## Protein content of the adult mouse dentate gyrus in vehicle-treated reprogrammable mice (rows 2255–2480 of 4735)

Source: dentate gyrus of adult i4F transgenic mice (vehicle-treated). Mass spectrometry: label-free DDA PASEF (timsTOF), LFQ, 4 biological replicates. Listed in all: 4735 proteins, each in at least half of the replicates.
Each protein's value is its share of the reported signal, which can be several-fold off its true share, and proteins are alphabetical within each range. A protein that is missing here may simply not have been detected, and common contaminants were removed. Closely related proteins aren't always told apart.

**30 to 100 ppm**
- Abce1
- Abhd17a
- Abhd6
- Acap2
- Actn4
- Adcy2
- Adk
- Adsl
- Agap1
- Ahsa1
- Alg5
- Angel2
- Ankfy1
- Ankmy2
- Ap3s1
- Arf6
- Arfgef3
- Arhgap27
- Arhgef11
- Arhgef7
- Atg9a
- Atp6ap2
- Atp6v1g1
- Bag5
- Bsdc1
- C2cd4c
- C2cd5
- Cald1
- Camsap2
- Cat
- Cc2d1a
- Ccdc92
- Cdh19
- Cdkn2aip
- Celf1
- Celsr2
- Cirbp
- Cluh
- Cnksr2
- Cracd
- Cryl1
- Csnk1d
- Cycs
- D430041D05Rik
- Dag1
- Dars1
- Dars2
- Dcaf7
- Ddn
- Ddx6
- Dhdh
- Dhrs7
- Diras2
- Dpp6
- Efl1
- Efr3a
- Ehbp1
- Eif3c
- Eif4g2
- Eif5
- Elp1
- Endog
- Epha6
- Fam171a2
- Fbxo6
- Fkbp1b
- Flii
- Flna
- Fn3k
- Fto
- Fubp3
- Gaa
- Gabrb2
- Gfod1
- Gga1
- Gigyf2
- Glg1
- Glrx5
- Gng10
- Gucy1b1
- H1f10
- Hectd3
- Hectd4
- Herc4
- Hm13
- Hmgn5
- Homer3
- Hpx
- Hsdl1
- Iglon5
- Jakmip1
- Jup
- Kank1
- Kars1
- Kcnq2
- Kirrel3
- Klc2
- Lgalsl
- Limd2
- Lin7b
- Lman2
- Lmo7
- Lpcat4
- Lrp1b
- Lrrc8b
- Lyrm7
- Lztfl1
- Man2c1
- Map2k2
- Mbnl2
- Mcat
- Mcu
- Mef2d
- Metap2
- Mff
- Mia3
- Mief1
- Mlst8
- Mon2
- Mpc2
- Mpdz
- Mvb12b
- Mvk
- Mycbp2
- Myo18a
- Naa15
- Nae1
- Ndel1
- Ntng2
- Nubpl
- Nup214
- Nup35
- Nup88
- Osbpl8
- Otud7a
- Pabpn1
- Pcdh17
- Pcdhgc3
- Pcsk2
- Pdcd10
- Pde4d
- Pigk
- Pigs
- Plcl2
- Plekha2
- Plekhb1
- Plekhg5
- Pllp
- Pnkp
- Pnpt1
- Polr2b
- Ppp1r12a
- Prepl
- Ptges3
- Ptpn9
- Pvalb
- Q8VE95 – UPF0598 protein C8orf82 homolog
- Rab11fip2
- Rab11fip5
- Rab24
- Rasgrf2
- Rbm10
- Rcan1
- Reps1
- Rgs14
- Ric8a
- Rmdn1
- Rnf213
- RO60
- Rpl32
- Rps18
- Rps6ka5
- Rtn4rl2
- Sacs
- Sar1b
- Sarnp
- Scyl2
- Sel1l
- Septin9
- Serac1
- Serpina3n
- Sf3b1
- Slc12a9
- Slc23a2
- Slc2a1
- Slc4a8
- Slc6a1
- Slc9a6
- Snrpe
- Snx4
- Spag9
- Specc1
- Srpra
- Stk39
- Stxbp3
- Synrg
- Tamm41
- Tanc1
- Tbcc
- Tbcd
- Tbl2
- Tbrg4
- Timm22
- Tjp1
- Tor1a
- Tor1aip1
- Trpm3
- Tsc1
- Tsc22d1
- Tubg1
- Ube4a
- Ubr1
- Uchl3/Uchl4
- Usp10
- Usp15
- Vamp7
- Vbp1
- Vps11
- Vps16
- Vps45
- Wdfy3
- Wdr48
- Yjefn3
- Zc3h4
- Zfr
- Zfyve1